== LRP1B (Low-density lipoprotein receptor-related protein 1B) in Homo sapiens ==

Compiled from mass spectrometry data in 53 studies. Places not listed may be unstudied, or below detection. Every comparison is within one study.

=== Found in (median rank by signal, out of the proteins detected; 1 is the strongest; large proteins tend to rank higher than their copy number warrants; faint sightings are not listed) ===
• stool: rank 160 of 370 (1 study)
• tear fluid and conjunctival cells: rank 500 of 1100 (1 study)
• prefrontal cortex: rank 1700 of 8500 (1 study)
• CA1 region of hippocampus: rank 1500 of 5300 (1 study)
• sperm: rank 1600 of 5600 (2 studies, 1500 to 1700)
• cerebrospinal fluid: rank 730 of 1200 (4 studies, 670 to 770)
• temporal artery: rank 1600 of 4200 (1 study)
• choroid plexus organoids: rank 2400 of 6300 (1 study)
• SCaBER cells: rank 2300 of 5400 (1 study)
• hippocampus: rank 2600 of 5000 (2 studies, 2300 to 2900)
• perirhinal cortex: rank 2600 of 4900 (1 study)
• coronary artery smooth muscle cells: rank 2400 of 3800 (1 study)
• HFFF-TERT fibroblasts (Homo sapiens with human cytomegalovirus): rank 3000 of 5800 (1 study)
• entorhinal cortex: rank 2700 of 4800 (1 study)
• cerebral cortex: rank 3100 of 5600 (3 studies, 2800 to 4400)
• brain organoids (Homo sapiens with Oropouche virus): rank 3100 of 5200 (1 study)
• cortical organoids: rank 3400 of 6100 (1 study)
• white matter: rank 3700 of 6900 (1 study)
• myotubes: rank 3100 of 4800 (1 study)
• iPSC-derived neurons: rank 4300 of 7500 (4 studies, 4200 to 5500)
• A375 cells: rank 4000 of 6000 (3 studies, 1800 to 4300)
• brain: rank 4200 of 6300 (1 study)
• iPSC-derived cardiomyocytes: rank 4300 of 6500 (1 study)
• HEK293T cells: rank 4400 of 6300 (1 study)
• A549 cells: rank 4500 of 6400 (1 study)
• A549 cells (Homo sapiens with Simian adenovirus Y25 with Severe acute respiratory syndrome coronavirus 2): rank 4500 of 6400 (1 study)
• BT-549 cells: rank 4900 of 7500 (1 study)
• iPSC-derived neural cells: rank 5600 of 8300 (1 study)
• lentoid bodies: rank 6100 of 8700 (1 study)

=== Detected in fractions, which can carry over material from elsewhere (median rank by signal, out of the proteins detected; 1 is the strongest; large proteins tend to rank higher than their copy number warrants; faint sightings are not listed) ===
• angular gyrus, sarkosyl-insoluble fraction: rank 630 of 7500 (1 study)
• cerebrospinal fluid, extracellular vesicles: rank 330 of 1300 (1 study)

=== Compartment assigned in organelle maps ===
• golgi apparatus: SGBS adipocytes
• plasma membrane: iNeurons

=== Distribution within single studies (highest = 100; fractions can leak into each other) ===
• liver cancer cell lines 100, thyroid cancer cells 98, prostate cancer cell lines 56, skin cancer cell lines 50, down to pancreas cancer cell lines 36
• RPMI-7951 cells 100, A375 cells 44, SK-MEL-3 cells 29, SH-4 cells 19, down to SK-MEL-1 cells 3
• fractions of HEK293T cells: REEP5-positive ER membrane vesicles 100, microsomes 26, whole 13
• fractions of HEK293T cells: SEC61b-positive ER membrane vesicles 100, microsomes 50, whole 18

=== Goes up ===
• HIV-1 and SARS-CoV-2 co-infection vs mock, in primary human brain astrocytes cultured from healthy cortical tissue: 2.4× (n=3)
• cortical organoids (IDMA medium) vs undifferentiated iPSCs, in 10-week cortical organoids differentiated from human induced pluripotent stem cells vs human induced pluripotent stem cells (UCLiOO017-A-1 line): quantified only in IDMA organoid (n=3)
• ATP5F1B knockout vs wild type, in human HEK293 cells: quantified only in ATP5F1B KO (n=3)
• vaccinia virus infection (18 h) vs mock, in human HFFF-TERT fibroblasts, cell-surface glycoprotein enrichment: 2.3× (n=2)
• day 7 of neuronal induction vs undifferentiated iPSCs, in human iPSC-derived cells carrying doxycycline-inducible NGN2, cultured feeder-free: quantified only in Day 7 neurons (n=3)
• day 14 of neuronal induction vs undifferentiated iPSCs, in human iPSC-derived cells carrying doxycycline-inducible NGN2, cultured feeder-free: quantified only in Day 14 neurons (n=3)
• day 7 of neuronal differentiation vs undifferentiated iPSCs, in human KOLF2.1J iPSCs differentiated into neurons in culture: 2.3× (n=5)
• day 3 vs day 0 of neuronal induction, 2D culture, in human ReNcell neural stem cells differentiated into neurons: 2.6× (n=2)
• day 8 vs day 0 of neuronal induction, 2D culture, in human ReNcell neural stem cells differentiated into neurons: 2.7× (n=2)
• day 18 vs day 0 of neuronal induction, 2D culture, in human ReNcell neural stem cells differentiated into neurons: 2.8× (n=2)
• day 3 vs day 0 of neuronal induction, 3D culture, in human ReNcell neural stem cells differentiated into neurons: 1.6× (n=2)
• day 8 vs day 0 of neuronal induction, 3D culture, in human ReNcell neural stem cells differentiated into neurons: 1.5× (n=2)

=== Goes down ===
• adrenocortical tumour vs normal adrenal tissue, in adrenal gland tissue from children: 2.6× (n=32)
• osteogenic induction for 14 days vs growth medium (day 0), mock control cells, in human ASC/TERT1 adipose-derived mesenchymal stem cells carrying an empty vector: 2× (n=3)
• prototypic OROV BeAn infection vs mock, in brain organoids derived from human induced pluripotent stem cells: quantified only in Mock (n=3)
• novel reassortant OROV infection vs mock, in brain organoids derived from human induced pluripotent stem cells: quantified only in Mock (n=3)
• HSV-1 (MOI 0.1, 5 days) vs mock infection, in human iPSC-derived (KOLF2.1J) neurons differentiated for 21 days: 1.9× (n=3)
• HSV-1 (MOI 1, 5 days) vs mock infection, in human iPSC-derived (KOLF2.1J) neurons differentiated for 21 days: 2.5× (n=3)
• IGF1 supplementation vs none, day 10 of differentiation, in primary human myotubes differentiated in culture from skeletal muscle myoblasts in serum-free medium: 1.6× (n=4)
• 10 µM TBBPS vs DMSO (4 days), in in vitro differentiated human SGBS adipocytes: 1.6× (n=4)
• 10 µM TBBPA vs DMSO (8 days), in in vitro differentiated human SGBS adipocytes: 2.2× (n=4)
• 10 µM TBBPS vs DMSO (8 days), in in vitro differentiated human SGBS adipocytes: 1.5× (n=4)
• 10 µM TCBPA vs DMSO (8 days), in in vitro differentiated human SGBS adipocytes: 1.6× (n=4)
• 10 µM TCBPS vs DMSO (8 days), in in vitro differentiated human SGBS adipocytes: 1.7× (n=4)
• temozolomide for 6 days vs untreated, in human U251 glioblastoma cells under continuous temozolomide treatment: 1.5× (n=5)

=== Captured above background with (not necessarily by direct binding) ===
• nanoparticle set B enrichment vs no nanoparticles, in human cerebrospinal fluid peptides in the flow-through of mixed-mode anion exchange glycopeptide enrichment: 6.6× (n=2)
• PLK1-3HA pull-down vs control pull-down, in anti-HA pull-downs from human cultured cells arrested in mitosis with nocodazole and treated with BI-2536: 5.7× (n=6)
• AFG3L2 E408Q-His pull-down vs cells without His-tagged bait, in anti-His pull-downs from human HEK293T Flp-In T-REx cells after DSP cross-linking and digitonin lysis: 2.4× (n=4)
• anti-G9a pull-down vs control IgG pull-down, in immunoprecipitates from human induced pluripotent stem cells: quantified only in G9a IP (n=3, technical repeats)

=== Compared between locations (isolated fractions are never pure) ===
• extracellular vesicles vs input CSF, in Homo sapiens cerebrospinal fluid: 8.7× higher (n=2, technical repeats)
• microsomes vs cell lysate, in human HEK293T cells expressing cleavable epitope-tagged SEC61b: 2.5× higher (n=3)